Staphylococcus aureus nitrate reductase (quinone) (SAUSA300_2343) [A0A0H2XEE7]

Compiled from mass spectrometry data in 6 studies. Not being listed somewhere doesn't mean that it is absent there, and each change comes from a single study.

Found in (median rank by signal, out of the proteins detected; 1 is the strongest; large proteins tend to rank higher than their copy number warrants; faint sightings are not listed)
cultured cells [rank 660 of 1500 (5 studies, 120 to 880)]

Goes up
Stk1 (pknB) disruption vs control sdrE disruption — Staphylococcus aureus USA300 JE2 transposon mutants grown overnight in Todd Hewitt broth — 1.9-fold (n=4)
growth in milk vs growth on bovine serum — Staphylococcus aureus JE2 (MRSA) cultures grown on agar — 2.7-fold (n=5)

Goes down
500 µM 2,2-dipyridyl (6 h) vs untreated — Staphylococcus aureus USA300 LAC wild-type cells grown in TSB — quantified only in untreated (n=3)
6 µM L15 (5 h) vs DMSO — Staphylococcus aureus USA300 Lac (JE2) cells — 2.5-fold (n=4)
6 h vs 3 h of growth — cells of Staphylococcus aureus USA300 LAC grown in TSB — 2.2-fold (n=4)
16 h vs 3 h of growth — cells of Staphylococcus aureus USA300 LAC grown in TSB — 2.3-fold (n=4)
growth on bovine serum vs growth on BHI — Staphylococcus aureus JE2 (MRSA) cultures grown on agar — 9.9-fold (n=5)
growth in milk vs growth on BHI — Staphylococcus aureus JE2 (MRSA) cultures grown on agar — 3.6-fold (n=5)